## ACAA1 (3-ketoacyl-CoA thiolase, peroxisomal isoform X1), Sus scrofa

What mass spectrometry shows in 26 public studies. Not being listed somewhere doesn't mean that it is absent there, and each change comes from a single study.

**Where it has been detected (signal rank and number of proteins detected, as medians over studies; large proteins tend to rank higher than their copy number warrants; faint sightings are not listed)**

- liver — #70 of 3700 (2 studies, 51 to 88)
- kidney — #150 of 3300 (1 study)
- anterior pituitary cells — #320 of 6400 (1 study)
- pancreatic ductal organoids — #660 of 8300 (1 study)
- bladder urothelium — #180 of 490 (1 study)
- breast — #420 of 2200 (1 study)
- duodenum — #560 of 3500 (1 study)
- IPEC-J2 cells — #480 of 2000 (1 study)
- IPEC-J2 cells (Sus scrofa with Salmonella enterica) — #510 of 2100 (1 study)
- jejunum — #780 of 3500 (1 study)
- stomach pylorus — #740 of 3000 (1 study)
- glomerulus — #570 of 1400 (1 study)
- stomach fundus — #830 of 2400 (1 study)
- cerebral cortex — #1300 of 4600 (1 study)
- distal colon — #1100 of 3200 (1 study)
- granulosa cells — #1200 of 3700 (2 studies, 860 to 1500)
- ileum — #1300 of 3300 (1 study)
- caudate nucleus — #1800 of 5100 (1 study)
- fermented sausage (Sus scrofa with Lactococcus lactis) — #1300 of 1900 (1 study)
- longissimus dorsi muscle — #2100 of 5100 (1 study)
- endometrium — #2100 of 5100 (1 study)
- cecum — #1800 of 3500 (1 study)
- artery — #1400 of 2100 (1 study)
- right atrium — #2200 of 5200 (1 study)
- peripheral blood mononuclear cells — #1600 of 2800 (1 study)
- lung lower lobe — #1800 of 3200 (1 study)
- left atrium — #2300 of 5200 (1 study)
- pancreas — #2600 of 6500 (2 studies, 2500 to 2600)
- lung — #1600 of 2400 (1 study)
- left ventricle — #2400 of 5000 (1 study)
- right ventricle — #2500 of 5000 (1 study)
- lung upper lobe — #1900 of 2900 (1 study)
- skeletal muscle — #2100 of 3000 (1 study)
- lung — #2600 of 4600 (1 study)
- proximal colon — #2300 of 3500 (1 study)

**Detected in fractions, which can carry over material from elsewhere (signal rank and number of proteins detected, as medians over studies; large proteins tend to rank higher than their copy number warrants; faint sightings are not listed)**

- liver, microsomes — #53 of 1800 (1 study)
- liver, microsomes — #71 of 1600 (1 study)
- liver, cytosol — #200 of 1300 (1 study)
- kidney, cytosol — #300 of 1600 (1 study)

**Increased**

- antioxidant supplementation vs none, both on mycotoxin-contaminated diet, in cytosolic fraction of kidney from weaned piglets: 1.7× (n=4)

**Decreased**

- 6 months vs 0 months old, small-body Lijiang pigs, in longissimus dorsi muscle of small-body Lijiang pigs: 1.5× (n=3)

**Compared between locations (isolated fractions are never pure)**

- jejunum vs proximal colon, in gastrointestinal mucus of adult pig: 1.6× higher (n=3)